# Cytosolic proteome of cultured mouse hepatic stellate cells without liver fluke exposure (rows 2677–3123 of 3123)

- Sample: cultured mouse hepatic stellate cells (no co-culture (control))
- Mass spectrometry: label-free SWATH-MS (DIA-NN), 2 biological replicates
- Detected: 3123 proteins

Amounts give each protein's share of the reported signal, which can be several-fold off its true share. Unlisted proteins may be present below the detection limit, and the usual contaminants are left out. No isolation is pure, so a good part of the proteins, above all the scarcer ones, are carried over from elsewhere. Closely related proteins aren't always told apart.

Src: 7.3 ppm, usual location: cell membrane and mitochondrion; Bcar1: 7.3 ppm, usual location: cell junction and focal adhesion; Riox2: 7.3 ppm, usual location: nucleus and nucleolus; Isy1: 7.3 ppm, usual location: nucleus; Mycbp: 7.3 ppm, usual location: cytoplasm and nucleus; Ston1: 7.3 ppm, usual location: cytoplasm and membrane; Rabac1: 7.3 ppm, usual location: cell membrane and cytoplasm; Trappc11: 7.3 ppm, usual location: Golgi; Gins1: 7.3 ppm, usual location: nucleus and chromosome; Numb: 7.3 ppm, usual location: cell membrane and endosome membrane; Pcyox1: 7.2 ppm, usual location: lysosome.
Pex5: 7.2 ppm, usual location: cytoplasm and cytosol; Dhx30: 7.2 ppm, usual location: cytoplasm and mitochondrion; Yrdc: 7.2 ppm, usual location: cytoplasm and mitochondrion; Rab3gap1: 7.2 ppm, usual location: cytoplasm and endoplasmic reticulum; Chmp6: 7.2 ppm, usual location: endomembrane system and endosome membrane; Msi2: 7.2 ppm, usual location: cytoplasm; Hypk: 7.2 ppm, usual location: nucleus and cytoplasm; Mpp2: 7.2 ppm, usual location: cell projection and dendrite; Phactr4: 7.2 ppm, usual location: cytoplasm and cell projection; Pnisr: 7.1 ppm, usual location: nucleus; Adnp: 7.1 ppm, usual location: nucleus and chromosome.
Rpf2: 7.1 ppm, usual location: nucleus and nucleolus; Iscu: 7.1 ppm, usual location: mitochondrion; Ago2: 7.1 ppm, usual location: cytoplasm and p-body; transcript=maker-scaffold10x_205_pilon-snap-gene-0.63-mRNA-1: 7.1 ppm; Erbin: 7.1 ppm, usual location: cell junction and hemidesmosome; Hm13: 7.1 ppm, usual location: endoplasmic reticulum and membrane; Safb: 7.1 ppm, usual location: nucleus; Nes: 7 ppm; Uevld: 7 ppm; Peak1: 7 ppm, usual location: cytoplasm and cytoskeleton; Nup35: 7 ppm, usual location: nucleus and nuclear pore complex.
Paip1: 7 ppm, usual location: cytoplasm; Rae1: 7 ppm, usual location: cytoplasm and nucleus; Ctu2: 7 ppm, usual location: cytoplasm; Prkcd: 7 ppm, usual location: cytoplasm and perinuclear region; Exoc3: 7 ppm, usual location: cytoplasm and perinuclear region; Hnrnph3: 7 ppm; Camk2g: 7 ppm, usual location: sarcoplasmic reticulum membrane; Ddx50: 7 ppm, usual location: nucleus and nucleolus; Wdr74: 6.9 ppm, usual location: nucleus and nucleolus; Abcb1b: 6.9 ppm, usual location: cell membrane and apical cell membrane; Naf1: 6.9 ppm, usual location: cytoplasm and nucleus.
Flot1: 6.9 ppm, usual location: cell membrane and endosome; Zc3hc1: 6.9 ppm, usual location: nucleus; Acsf2: 6.9 ppm, usual location: mitochondrion; Desi1: 6.8 ppm, usual location: cytoplasm and nucleus; Naa20: 6.8 ppm, usual location: cytoplasm and nucleus; Sar1a: 6.8 ppm, usual location: endoplasmic reticulum and Golgi; Tmem263: 6.8 ppm, usual location: membrane; Nfkb2: 6.8 ppm, usual location: nucleus and cytoplasm; Plxna1: 6.8 ppm, usual location: cell membrane; Scamp3: 6.8 ppm, usual location: membrane; Pwp1: 6.8 ppm, usual location: nucleus and nucleolus.
Cemip: 6.8 ppm, usual location: nucleus and cytoplasm; Crot: 6.8 ppm, usual location: peroxisome; Yme1l1: 6.8 ppm, usual location: mitochondrion; Pdcd11: 6.7 ppm, usual location: nucleus and nucleolus; Nup214: 6.7 ppm, usual location: nucleus and nuclear pore complex; Nradd: 6.7 ppm, usual location: cell membrane and nucleus; Ilkap: 6.7 ppm, usual location: cytoplasm; Rsrc2: 6.7 ppm; Prp4k: 6.7 ppm, usual location: nucleus and chromosome; Pelp1: 6.6 ppm, usual location: nucleus and nucleolus; Srgap2: 6.6 ppm, usual location: cell membrane and cell projection.
Usp8: 6.6 ppm, usual location: cytoplasm and nucleus; Mcl1: 6.6 ppm, usual location: membrane and cytoplasm; Pacsin3: 6.6 ppm, usual location: cytoplasm and cell membrane; Strbp: 6.6 ppm, usual location: cytoplasm and cytoskeleton; Dcn: 6.6 ppm, usual location: secreted and extracellular space; Cd109: 6.6 ppm, usual location: cell membrane; Sf3b4: 6.6 ppm, usual location: nucleus; Wdr81: 6.6 ppm, usual location: early endosome membrane and late endosome membrane; Map1lc3b: 6.5 ppm, usual location: cytoplasmic vesicle and autophagosome membrane; Nudt16l1: 6.5 ppm, usual location: nucleus; Il6st: 6.5 ppm, usual location: cell membrane.
Osbpl11: 6.5 ppm, usual location: late endosome membrane and Golgi; Mprip: 6.5 ppm, usual location: cytoplasm and cytoskeleton; Rbm27: 6.5 ppm, usual location: cytoplasm and nucleus; Patl1: 6.5 ppm, usual location: cytoplasm and p-body; Mki67: 6.5 ppm, usual location: chromosome and nucleus; Glipr2: 6.4 ppm, usual location: Golgi; Rmdn1: 6.4 ppm, usual location: cytoplasm and cytoskeleton; Ncapg2: 6.4 ppm, usual location: nucleus; Usp16: 6.4 ppm, usual location: nucleus and cytoplasm; Cpsf1: 6.4 ppm, usual location: nucleus and nucleoplasm; Edc3: 6.4 ppm, usual location: cytoplasm and p-body.
Ctps2: 6.4 ppm; Spart: 6.4 ppm, usual location: cytoplasm and midbody; Pik3c3: 6.4 ppm, usual location: midbody and late endosome; Ptpn9: 6.4 ppm, usual location: cytoplasm; Rad21: 6.4 ppm, usual location: nucleus and chromosome; Syde1: 6.4 ppm; Ubqln4: 6.3 ppm, usual location: nucleus and cytoplasm; transcript=snap_masked-scaffold10x_502_pilon-processed-gene-0.0-mRNA-1: 6.3 ppm; Tjp2: 6.3 ppm, usual location: cell junction and adherens junction; Rhob: 6.3 ppm, usual location: late endosome membrane and cell membrane; Pithd1: 6.3 ppm, usual location: cytoplasm.
Slc29a1: 6.3 ppm, usual location: basolateral cell membrane and apical cell membrane; Hells: 6.3 ppm, usual location: nucleus; Fbxw8: 6.2 ppm, usual location: cytoplasm and perinuclear region; Irf2bpl: 6.2 ppm, usual location: nucleus; Ppan: 6.2 ppm, usual location: nucleus and nucleolus; Ethe1: 6.2 ppm, usual location: cytoplasm and nucleus; Gnpnat1: 6.2 ppm, usual location: Golgi and endosome membrane; Sumf1: 6.2 ppm, usual location: endoplasmic reticulum; Zzef1: 6.2 ppm; Mcrip1: 6.2 ppm, usual location: nucleus and cytoplasm; Aifm2: 6.1 ppm, usual location: lipid droplet and cell membrane.
Snrnp27: 6.1 ppm, usual location: nucleus; Ckap2: 6.1 ppm, usual location: cytoplasm and cytoskeleton; IntS13: 6.1 ppm, usual location: nucleus and cytoplasm; Thoc3: 6 ppm, usual location: nucleus; Taf15: 6 ppm; Siae: 6 ppm, usual location: lysosome and cytoplasm; Kpna4: 6 ppm, usual location: cytoplasm and nucleus; Psip1: 6 ppm, usual location: nucleus; Ptk2: 6 ppm, usual location: cell junction and focal adhesion; Eif1ad: 6 ppm, usual location: nucleus; Mtch2: 5.9 ppm, usual location: mitochondrion.
Btd: 5.9 ppm, usual location: secreted and extracellular space; Mrps2: 5.9 ppm, usual location: mitochondrion; Tars2: 5.9 ppm, usual location: mitochondrion; Hsd17b11: 5.9 ppm, usual location: endoplasmic reticulum and lipid droplet; Brat1: 5.9 ppm, usual location: nucleus and cytoplasm; Yipf3: 5.9 ppm, usual location: cell membrane and Golgi; Dhx36: 5.9 ppm, usual location: nucleus and cytoplasm; Retreg2: 5.9 ppm, usual location: endoplasmic reticulum; Sec61b: 5.9 ppm, usual location: endoplasmic reticulum; Abcc1: 5.9 ppm, usual location: cell membrane and basolateral cell membrane; Smarca4: 5.8 ppm, usual location: nucleus.
Nkap: 5.8 ppm, usual location: nucleus; Wtap: 5.8 ppm, usual location: nucleus and nucleoplasm; Pelo: 5.8 ppm, usual location: cytoplasm; Stam2: 5.8 ppm, usual location: cytoplasm and early endosome membrane; Gcc2: 5.8 ppm, usual location: cytoplasm and Golgi; Maged1: 5.8 ppm, usual location: nucleus and cytoplasm; Nsmce2: 5.7 ppm, usual location: nucleus and chromosome; Nme7: 5.7 ppm, usual location: cytoplasm and cytoskeleton; Tmem167a: 5.7 ppm, usual location: Golgi; Tubal3: 5.7 ppm, usual location: cytoplasm and cytoskeleton; Itga3: 5.7 ppm, usual location: cell membrane and cell projection.
Tmem33: 5.7 ppm, usual location: endoplasmic reticulum and melanosome; Srpk2: 5.7 ppm, usual location: cytoplasm and nucleus; Thoc7: 5.7 ppm, usual location: cytoplasm and nucleus; Tmed10: 5.7 ppm, usual location: endoplasmic reticulum and Golgi; Uckl1: 5.7 ppm, usual location: cytoplasm and nucleus; Cpsf7: 5.7 ppm, usual location: nucleus and cytoplasm; Xrcc1: 5.6 ppm, usual location: nucleus and chromosome; Pkn2: 5.6 ppm, usual location: cytoplasm and nucleus; Csf1: 5.6 ppm, usual location: cell membrane and secreted; Pole: 5.6 ppm, usual location: nucleus; Fbln5: 5.6 ppm, usual location: secreted and extracellular space.
Gid8: 5.6 ppm, usual location: cytoplasm and nucleus; Aplp2: 5.6 ppm, usual location: cell membrane and nucleus; Mrpl22: 5.6 ppm, usual location: mitochondrion; Rasa1: 5.6 ppm; Znf593: 5.5 ppm, usual location: nucleus and nucleolus; Mxra8: 5.5 ppm, usual location: cell membrane and cell junction; Trim16: 5.5 ppm, usual location: cytoplasm; Aatf: 5.5 ppm, usual location: nucleus and nucleolus; Acbd6: 5.5 ppm, usual location: cytoplasm and nucleus; Slc25a10: 5.4 ppm, usual location: mitochondrion; Tarbp2: 5.4 ppm, usual location: cytoplasm and perinuclear region.
Selenof: 5.4 ppm, usual location: endoplasmic reticulum; Fam177a1: 5.3 ppm; Nrf1: 5.3 ppm, usual location: nucleus; Nudt14: 5.3 ppm, usual location: cytoplasm; Nop9: 5.3 ppm; Mpi: 5.3 ppm, usual location: cytoplasm; Foxk1: 5.3 ppm, usual location: nucleus and cytoplasm; Toe1: 5.3 ppm, usual location: nucleus and nucleolus; Shoc2: 5.3 ppm, usual location: cytoplasm and nucleus; Flot2: 5.3 ppm, usual location: cell membrane and membrane; Gtf2e1: 5.3 ppm, usual location: nucleus.
Tacc1: 5.3 ppm, usual location: cytoplasm and nucleus; Rgs10: 5.2 ppm, usual location: cytoplasm and cytosol; Tfip11: 5.2 ppm, usual location: cytoplasm and nucleus; Spout1: 5.2 ppm, usual location: cytoplasm and cytoskeleton; Golga2: 5.2 ppm, usual location: Golgi and endoplasmic reticulum; Cyb5b: 5.2 ppm, usual location: mitochondrion; Ank2: 5.2 ppm, usual location: cytoplasm and cytoskeleton; Itga7: 5.1 ppm, usual location: membrane; Stx7: 5.1 ppm, usual location: early endosome membrane; Ccdc137: 5.1 ppm, usual location: chromosome; Sorbs3: 5.1 ppm, usual location: cell junction and focal adhesion.
Lyar: 5.1 ppm, usual location: nucleus and nucleolus; Coro7: 5.1 ppm, usual location: Golgi and cytoplasmic vesicle; Hagh: 5.1 ppm, usual location: mitochondrion and cytoplasm; Arl6ip1: 5.1 ppm, usual location: endomembrane system and endoplasmic reticulum; Nectin2: 5.1 ppm, usual location: cell membrane; Rcc1: 5.1 ppm, usual location: nucleus and chromosome; Rps6kb1: 5 ppm, usual location: cytoplasm and synapse; Asf1b: 5 ppm, usual location: nucleus and cytoplasm; Tbl3: 5 ppm, usual location: nucleus and nucleolus; Pbk: 4.9 ppm; Rab6b: 4.9 ppm, usual location: Golgi and endoplasmic reticulum.
Msln: 4.9 ppm, usual location: cell membrane and Golgi; Thoc6: 4.9 ppm, usual location: nucleus; Pdgfrb: 4.9 ppm, usual location: cell membrane and cytoplasmic vesicle; Mnat1: 4.9 ppm, usual location: nucleus; Thoc1: 4.9 ppm, usual location: nucleus and nucleoplasm; Dap3: 4.9 ppm, usual location: mitochondrion; Rad50: 4.8 ppm, usual location: nucleus and chromosome; Ergic1: 4.8 ppm, usual location: endoplasmic reticulum and Golgi; Fem1b: 4.8 ppm, usual location: cytoplasm and nucleus; Nbr1: 4.8 ppm, usual location: cytoplasm and cytoplasmic vesicle; Ndel1: 4.8 ppm, usual location: cytoplasm and cytoskeleton.
Galc: 4.8 ppm, usual location: lysosome; Stom: 4.8 ppm, usual location: cell membrane and cytoplasm; Thada: 4.8 ppm; Poglut3: 4.8 ppm, usual location: endoplasmic reticulum; Cyp20a1: 4.8 ppm, usual location: membrane; Dph2: 4.7 ppm; Dnajc21: 4.7 ppm, usual location: cytoplasm and nucleus; Mmtag2: 4.7 ppm; Rab9a: 4.7 ppm, usual location: cell membrane and endoplasmic reticulum; Upf2: 4.6 ppm, usual location: cytoplasm and perinuclear region; Exoc1: 4.6 ppm, usual location: midbody and midbody ring.
Ptprk: 4.6 ppm, usual location: membrane; Pcdh7: 4.5 ppm; Glg1: 4.5 ppm, usual location: cell membrane and Golgi; Ndufaf7: 4.5 ppm, usual location: mitochondrion; Scyl2: 4.5 ppm, usual location: cytoplasmic vesicle and clathrin-coated vesicle; Irgm1: 4.4 ppm, usual location: Golgi and cell membrane; Banf1: 4.4 ppm, usual location: nucleus and chromosome; Nol9: 4.4 ppm, usual location: nucleus and nucleolus; Snap29: 4.4 ppm, usual location: cytoplasm and Golgi; Thoc5: 4.4 ppm, usual location: nucleus and cytoplasm; Ddx54: 4.4 ppm, usual location: nucleus and nucleolus.
Pgam5: 4.3 ppm, usual location: mitochondrion; Gtse1: 4.3 ppm, usual location: cytoplasm and cytoskeleton; Diaph3: 4.3 ppm, usual location: cytoplasm and nucleus; Dctn5: 4.3 ppm, usual location: cytoplasm and cytoskeleton; Aars2: 4.3 ppm, usual location: mitochondrion; Dhx37: 4.3 ppm; Man2a1: 4.3 ppm, usual location: Golgi; Xpnpep3: 4.3 ppm, usual location: mitochondrion and cytoplasm; Gxylt1: 4.3 ppm, usual location: membrane; Svil: 4.2 ppm, usual location: cell membrane and cytoplasm; Rbm22: 4.2 ppm, usual location: nucleus and cytoplasm.
Inppl1: 4.2 ppm, usual location: cytoplasm and cytosol; Rpp38: 4.2 ppm, usual location: nucleus and nucleolus; Bag1: 4.2 ppm, usual location: nucleus and cytoplasm; Hscb: 4.2 ppm, usual location: cytoplasm and mitochondrion; Rbm26: 4.2 ppm; Cetn3: 4.2 ppm, usual location: cytoplasm and cytoskeleton; Galns: 4.1 ppm, usual location: lysosome; Tab1: 4.1 ppm, usual location: cytoplasm and cytosol; Nmd3: 4.1 ppm, usual location: cytoplasm and nucleus; Frmd8: 4.1 ppm, usual location: cytoplasm and cytosol; Mindy3: 4.1 ppm, usual location: nucleus.
Plcg1: 4.1 ppm, usual location: cell projection and lamellipodium; Amacr: 4.1 ppm, usual location: peroxisome and mitochondrion; Uqcrc2: 4.1 ppm, usual location: mitochondrion; Commd9: 4.1 ppm, usual location: nucleus and cytoplasmic vesicle; Sdc4: 4 ppm, usual location: membrane and secreted; Rbbp5: 4 ppm, usual location: nucleus; Rab11fip5: 4 ppm, usual location: cytoplasm and recycling endosome membrane; Incenp: 4 ppm, usual location: chromosome and centromere; Aldh3a2: 4 ppm, usual location: membrane and microsome membrane; Rbpms: 4 ppm, usual location: nucleus and cytoplasm; Mrps24: 4 ppm, usual location: mitochondrion.
Rab3d: 4 ppm, usual location: cell membrane; Fech: 4 ppm, usual location: mitochondrion; Nadk2: 4 ppm, usual location: mitochondrion; Dennd4c: 3.9 ppm, usual location: cytoplasmic vesicle membrane and cell membrane; Cdc42ep1: 3.9 ppm, usual location: endomembrane system and cytoplasm; Fis1: 3.9 ppm, usual location: mitochondrion and peroxisome; Tbc1d10a: 3.9 ppm, usual location: cell projection and microvillus; Glmp: 3.9 ppm, usual location: lysosome; Bms1: 3.9 ppm; Utp4: 3.9 ppm, usual location: nucleus and nucleolus; Tbc1d9b: 3.8 ppm, usual location: membrane.
Acox3: 3.8 ppm, usual location: peroxisome; Dock1: 3.8 ppm, usual location: cytoplasm and membrane; Nedd1: 3.8 ppm, usual location: cytoplasm and cytoskeleton; Uxs1: 3.8 ppm, usual location: Golgi; Cep55: 3.8 ppm, usual location: cytoplasm and cytoskeleton; Mta1: 3.8 ppm, usual location: nucleus and cytoplasm; Tmx1: 3.8 ppm, usual location: endoplasmic reticulum and mitochondrion; Fnbp4: 3.8 ppm; Ltn1: 3.8 ppm, usual location: cytoplasm and cytosol; Notch2: 3.7 ppm, usual location: cell membrane and nucleus; Mrpl4: 3.7 ppm, usual location: mitochondrion.
Mrpl58: 3.7 ppm, usual location: mitochondrion; Pfkp: 3.7 ppm, usual location: cytoplasm; Gpc4: 3.7 ppm, usual location: cell membrane and secreted; Bphl: 3.7 ppm, usual location: mitochondrion; transcript=maker-scaffold10x_973_pilon-snap-gene-0.76-mRNA-1: 3.7 ppm; Nup88: 3.7 ppm, usual location: nucleus and nuclear pore complex; Mov10: 3.7 ppm, usual location: cytoplasm and p-body; Enoph1: 3.7 ppm, usual location: cytoplasm and nucleus; Kat7: 3.7 ppm, usual location: nucleus and chromosome; Mark2: 3.7 ppm, usual location: cell membrane and lateral cell membrane; Trip11: 3.6 ppm.
Septin8: 3.6 ppm, usual location: cytoplasm and cytoskeleton; Rufy1: 3.6 ppm, usual location: early endosome membrane; Mrpl21: 3.6 ppm, usual location: mitochondrion; Cdkn2a: 3.6 ppm, usual location: nucleus and nucleolus; Nol11: 3.6 ppm, usual location: nucleus and nucleolus; Dock6: 3.5 ppm, usual location: cytoplasm and perinuclear region; Cyp4f16: 3.5 ppm; Ifitm3: 3.5 ppm, usual location: cell membrane and late endosome membrane; Rap2b: 3.5 ppm, usual location: recycling endosome membrane; Marcksl1: 3.5 ppm, usual location: cytoplasm and cytoskeleton; Mmut: 3.4 ppm, usual location: mitochondrion and cytoplasm.
Loxl3: 3.4 ppm, usual location: secreted and extracellular space; Kirrel1: 3.4 ppm, usual location: cell membrane; Apbb2: 3.4 ppm, usual location: endoplasmic reticulum and Golgi; Ccdc86: 3.4 ppm, usual location: nucleus and chromosome; Sqle: 3.4 ppm, usual location: microsome membrane and endoplasmic reticulum; Snip1: 3.4 ppm, usual location: nucleus; Man2b1: 3.4 ppm, usual location: lysosome; Acsl3: 3.4 ppm, usual location: mitochondrion and peroxisome; Cpt1a: 3.4 ppm, usual location: mitochondrion; Itm2b: 3.3 ppm, usual location: Golgi and cell membrane; Mrps26: 3.3 ppm, usual location: mitochondrion.
Cog5: 3.3 ppm, usual location: cytoplasm and cytosol; Ppp1r8: 3.3 ppm, usual location: nucleus; H1-2: 3.3 ppm, usual location: nucleus and chromosome; Wdr4: 3.3 ppm, usual location: nucleus and chromosome; Exosc7: 3.3 ppm, usual location: nucleus and nucleolus; Rpgrip1l: 3.3 ppm, usual location: cytoplasm and cytoskeleton; Taco1: 3.3 ppm, usual location: mitochondrion; Trir: 3.3 ppm; Atp9a: 3.2 ppm, usual location: early endosome membrane and recycling endosome membrane; Reep6: 3.2 ppm, usual location: endoplasmic reticulum and cytoplasmic vesicle; Epb41l1: 3.2 ppm, usual location: cytoplasm and cytoskeleton.
Sin3a: 3.2 ppm, usual location: nucleus and nucleolus; Tmem14c: 3.2 ppm, usual location: mitochondrion; Nelfb: 3.2 ppm, usual location: nucleus; Tsc22d1: 3.2 ppm, usual location: cytoplasm and nucleus; Kif15: 3.1 ppm, usual location: cytoplasm and cytoskeleton; Mrps7: 3.1 ppm, usual location: mitochondrion; Pold2: 3.1 ppm, usual location: nucleus; Acp2: 3.1 ppm, usual location: lysosome; Ppp1r2: 3.1 ppm; Armcx2: 3.1 ppm, usual location: mitochondrion; Mrpl55: 3.1 ppm, usual location: mitochondrion.
Kcmf1: 3.1 ppm, usual location: cytoplasm and late endosome; Med4: 3.1 ppm, usual location: nucleus; Gstt3: 3 ppm, usual location: cytoplasm; Tmem59: 2.9 ppm, usual location: late endosome membrane and lysosome; Cyb5r1: 2.9 ppm, usual location: membrane; Gsk3a: 2.9 ppm; Hspa12a: 2.9 ppm, usual location: cytoplasm and nucleus; Acad8: 2.8 ppm, usual location: mitochondrion; Nfkbia: 2.8 ppm, usual location: cytoplasm and nucleus; transcript=maker-scaffold10x_493_pilon-snap-gene-0.50-mRNA-1: 2.8 ppm; Tcf25: 2.8 ppm, usual location: nucleus and cytoplasm.
Pdpk1: 2.8 ppm, usual location: cytoplasm and nucleus; Mrpl46: 2.8 ppm, usual location: mitochondrion; Dhrs4: 2.8 ppm, usual location: peroxisome; Kbtbd2: 2.8 ppm; Vps26c: 2.8 ppm, usual location: endosome; Naa30: 2.8 ppm, usual location: cytoplasm and nucleus; Rgn: 2.7 ppm, usual location: cytoplasm; Kif2c: 2.7 ppm, usual location: cytoplasm and cytoskeleton; Timp2: 2.7 ppm, usual location: secreted; Tsen2: 2.7 ppm, usual location: nucleus and nucleolus; Gpatch8: 2.7 ppm.
Rfc1: 2.7 ppm, usual location: nucleus; Pds5b: 2.7 ppm, usual location: nucleus; Mrpl19: 2.7 ppm, usual location: mitochondrion; Dlgap4: 2.7 ppm, usual location: membrane; Gpatch11: 2.7 ppm, usual location: chromosome and centromere; Stxbp3: 2.7 ppm, usual location: cytoplasm and cytosol; Epn2: 2.7 ppm, usual location: cytoplasm; Met: 2.7 ppm, usual location: membrane; Arhgdib: 2.6 ppm, usual location: cytoplasm and cytosol; Actr1b: 2.6 ppm, usual location: cytoplasm and cytoskeleton; Atrn: 2.6 ppm, usual location: cell membrane.
Ccnb1: 2.6 ppm, usual location: cytoplasm and nucleus; Tpd52: 2.6 ppm; Yipf4: 2.6 ppm, usual location: Golgi; Galnt2: 2.6 ppm, usual location: Golgi and secreted; Usp46/Usp12: 2.6 ppm, usual location: cytoplasm; Usp24: 2.6 ppm; Snapin: 2.5 ppm, usual location: membrane and cytoplasm; Chmp2a: 2.5 ppm, usual location: late endosome membrane and cytoplasm; Atg9a: 2.5 ppm, usual location: preautophagosomal structure membrane and cytoplasmic vesicle; Thy1: 2.5 ppm, usual location: cell membrane; Zc3hav1: 2.4 ppm.
Gtf2f2: 2.4 ppm, usual location: nucleus; Ptpra: 2.4 ppm, usual location: cell membrane and cell junction; Cdk12: 2.4 ppm, usual location: nucleus; Npc1: 2.4 ppm, usual location: late endosome membrane and lysosome; Ifrd1: 2.3 ppm; Dnajc13: 2.3 ppm; Cox19: 2.3 ppm, usual location: cytoplasm and cytosol; Efnb1: 2.3 ppm, usual location: cell membrane and membrane raft; Eml1: 2.3 ppm, usual location: cytoplasm and perinuclear region; Ccdc12: 2.3 ppm; Mrps5: 2.3 ppm, usual location: mitochondrion.
Steep1: 2.2 ppm, usual location: cytoplasm and endoplasmic reticulum; Iqgap3: 2.2 ppm; Agap3: 2.1 ppm, usual location: cytoplasm; Shc1: 2.1 ppm, usual location: cytoplasm and cell junction; Slirp: 2.1 ppm, usual location: mitochondrion and nucleus; Dpy30: 2.1 ppm, usual location: nucleus and Golgi; Relch: 2.1 ppm, usual location: recycling endosome and Golgi; Pom121: 2 ppm, usual location: nucleus and nuclear pore complex; Tex264: 2 ppm, usual location: endoplasmic reticulum and cytoplasmic vesicle; Vangl1: 2 ppm, usual location: cell membrane; Grpel2: 2 ppm, usual location: mitochondrion.
Lrch3: 2 ppm, usual location: cytoplasm; Ttc27: 2 ppm; Cactin: 2 ppm, usual location: nucleus and cytoplasm; Dhx38: 1.9 ppm; Bad: 1.9 ppm, usual location: mitochondrion and cytoplasm; Snx16: 1.9 ppm, usual location: early endosome membrane and late endosome membrane; Emc7: 1.8 ppm, usual location: endoplasmic reticulum; Rrp7a: 1.8 ppm, usual location: nucleus and nucleolus; Chp1: 1.8 ppm, usual location: nucleus and cytoplasm; Ppp1r10: 1.8 ppm, usual location: nucleus and chromosome; Bcl2l13: 1.7 ppm, usual location: mitochondrion.
Luzp1: 1.7 ppm, usual location: cytoplasm and cytoskeleton; Nudt2: 1.7 ppm; Pip4k2c: 1.7 ppm, usual location: endoplasmic reticulum and cytoplasm; Ikbkg: 1.6 ppm, usual location: cytoplasm and nucleus; Sfswap: 1.5 ppm, usual location: nucleus; Znf830: 1.5 ppm, usual location: nucleus and chromosome; rp9: 1.5 ppm, usual location: nucleus; Golt1b: 1.4 ppm, usual location: Golgi; Mboat7: 1.4 ppm, usual location: endoplasmic reticulum; Vma22: 1.4 ppm, usual location: endosome and lysosome; Nelfe: 1.4 ppm, usual location: nucleus and chromosome.
Cdk5rap3: 1.3 ppm, usual location: endoplasmic reticulum and cytoplasm; Ncaph2: 1.3 ppm, usual location: nucleus; Pogz: 1.3 ppm, usual location: nucleus and chromosome; Metap1d: 1.2 ppm, usual location: mitochondrion; Filip1l: 1.2 ppm, usual location: cytoplasm and membrane; Zc3h13: 1.2 ppm, usual location: nucleus and nucleoplasm; Zdhhc5: 1.2 ppm, usual location: cell membrane; Ddx49: 1.1 ppm, usual location: nucleus and nucleolus; Pin4: 1 ppm, usual location: nucleus and nucleolus; Chtf18: 0.88 ppm, usual location: nucleus; H2ac20/Hist2h2aa1: 0.88 ppm, usual location: nucleus and chromosome.
Pawr: 0.86 ppm, usual location: cytoplasm and nucleus; Abhd5: 0.85 ppm, usual location: cytoplasm and lipid droplet; Hdac6: 0.82 ppm, usual location: cytoplasm and cytoskeleton; Tmem97: 0.7 ppm, usual location: rough endoplasmic reticulum membrane and nucleus; Rbmx2: 0.67 ppm, usual location: nucleus; Slc38a2: 0.55 ppm, usual location: cell membrane; Pdzd8: 0.43 ppm, usual location: endoplasmic reticulum.